# Canis lupus Alpha-1,4 glucan phosphorylase (PYGB)

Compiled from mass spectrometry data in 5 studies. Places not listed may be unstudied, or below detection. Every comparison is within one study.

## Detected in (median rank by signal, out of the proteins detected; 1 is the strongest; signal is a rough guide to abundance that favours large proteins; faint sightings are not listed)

- mammary tumor; #88 of 2000 (1 study)
- endothelial colony-forming cells; #840 of 7200 (1 study)
- SI-6 cells (Canis lupus familiaris with Influenza A virus); #470 of 1300 (1 study)
- MDCK cells (Canis lupus familiaris with Influenza A virus); #480 of 1300 (1 study)

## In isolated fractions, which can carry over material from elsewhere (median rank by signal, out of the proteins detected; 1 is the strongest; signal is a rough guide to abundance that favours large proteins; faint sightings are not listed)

- distal colon, mucus; #350 of 3600 (1 study)
- proximal colon, mucus; #360 of 3200 (1 study)
- cecum, mucus; #370 of 2700 (1 study)
- dog uterine stromal cells, extracellular vesicles; #340 of 2200 (1 study)
- ileum, mucus; #570 of 3100 (1 study)
- jejunum, mucus; #700 of 3500 (1 study)
- duodenum, mucus; #710 of 3300 (1 study)